# Bos taurus RPL7A – Large ribosomal subunit protein eL8

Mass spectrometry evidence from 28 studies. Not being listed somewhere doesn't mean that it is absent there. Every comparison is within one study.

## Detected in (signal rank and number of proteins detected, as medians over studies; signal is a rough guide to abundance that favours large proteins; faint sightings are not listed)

* myoblasts  no. 95 of 4800 (1 study)
* submandibular gland  no. 92 of 3100 (1 study)
* granulosa cells  no. 140 of 4100 (1 study)
* anterior pituitary  no. 160 of 3800 (1 study)
* MDBK cells (Bos taurus with Caprine alphaherpesvirus 1)  no. 150 of 3100 (1 study)
* cumulus cells  no. 130 of 2100 (1 study)
* MDBK cells  no. 160 of 3100 (1 study)
* peripheral blood lymphocytes  no. 130 of 1900 (1 study)
* endometrial epithelial cells  no. 120 of 1700 (1 study)
* soft palate epithelial cells (Bos taurus with Foot-and-mouth disease virus)  no. 200 of 2400 (1 study)
* blastocyst  no. 200 of 2200 (2 studies, 100 to 290)
* rumen epithelium  no. 280 of 3000 (1 study)
* testis  no. 660 of 4400 (1 study)
* kidney  no. 780 of 5200 (1 study)
* oocytes  no. 350 of 700 (2 studies, 280 to 420)
* milk somatic cells  no. 550 of 1500 (1 study)
* 4-6 cell embryo  no. 680 of 1600 (1 study)
* arcuate nucleus  no. 1200 of 4300 (1 study)
* 8-12 cell embryo  no. 800 of 1600 (1 study)
* corpus luteum  no. 1100 of 1700 (1 study)
* sperm  no. 1300 of 2500 (1 study)

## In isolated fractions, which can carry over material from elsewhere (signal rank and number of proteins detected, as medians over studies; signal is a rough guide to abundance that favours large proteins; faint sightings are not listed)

* uterine fluid, extracellular vesicles  no. 90 of 1600 (2 studies, 49 to 130)
* liver, membranes  no. 220 of 1000 (1 study)
* heart, mitochondria  no. 450 of 3500 (1 study)
* BL20 cells, extracellular vesicles (Bos taurus with Theileria annulata)  no. 220 of 810 (1 study)
* rod outer segments, membranes  no. 680 of 2900 (1 study)

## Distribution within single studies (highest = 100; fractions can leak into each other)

* blastocyst 100, 4-6 cell embryo 34, 8-12 cell embryo 26

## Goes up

* blastocyst vs 8-12 cell stage [pools of 4 in vivo-developed embryos from Holstein donor cows]: 3.1-fold (n=4)

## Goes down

* estrous cycle day 8-12 vs day 5-7 [corpus luteum of German Fleckvieh dairy cows]: 2.4-fold (n=8)
* conventional differentiation medium vs undifferentiated myoblasts in myoblast medium [primary bovine myoblast lines derived from skeletal muscle and expanded in culture]: 1.6-fold (n=2)

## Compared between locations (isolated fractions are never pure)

* outer cortex region 1 vs outer cortex region 2 [insoluble fraction of lens cortex fiber cells from bovine lenses]: 4-fold higher (n=4)
* outer cortex region 1 vs outer cortex region 2 [soluble fraction of lens cortex fiber cells from bovine lenses]: 34-fold higher (n=4)